## BABAM2 (BRISC and BRCA1 A complex member 2), Chlorocebus sabaeus

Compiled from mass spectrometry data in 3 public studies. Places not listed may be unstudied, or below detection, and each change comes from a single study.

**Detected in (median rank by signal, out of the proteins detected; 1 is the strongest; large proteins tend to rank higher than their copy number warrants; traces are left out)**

- COS-7 cells | no. 3400 of 7900 (1 study)
- Vero E6 cells (Chlorocebus sabaeus with Severe acute respiratory syndrome coronavirus 2) | no. 3100 of 6100 (1 study)
- Vero E6 cells | no. 3200 of 5100 (2 studies, 2800 to 3500)